**Caenorhabditis elegans trr-1 Transcription-associated protein 1**

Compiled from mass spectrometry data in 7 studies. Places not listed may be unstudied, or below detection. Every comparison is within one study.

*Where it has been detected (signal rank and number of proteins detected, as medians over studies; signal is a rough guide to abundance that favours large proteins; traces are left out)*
whole animal — #1500 of 6000 (1 study)
young adult — #2800 of 5200 (2 studies, 2300 to 3300)

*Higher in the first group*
insoluble protein aggregates from Caenorhabditis elegans | day 6 vs day 0, wild type | 2x (n=3)
whole adult Caenorhabditis elegans worms fed E. coli HT115 | adult day 12 vs adult day 2, both control RNAi | 4.3x (n=5)
whole 4-day-old adult Caenorhabditis elegans EG1285 unc-47p::GFP GABAergic reporter worms | 200 µg/mL silica nanoparticles vs water mock control | 1.8x (n=6)

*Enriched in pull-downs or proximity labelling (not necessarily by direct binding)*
antiserum co-immunoprecipitations from lysate of mixed-stage Caenorhabditis elegans worms | Sip1 pull-down vs pre-immune serum control, at 20 °C | 8.4x (n=3)
antiserum co-immunoprecipitations from lysate of mixed-stage Caenorhabditis elegans worms | Hsp16.2 pull-down vs pre-immune serum control, at 20 °C | 10x (n=3)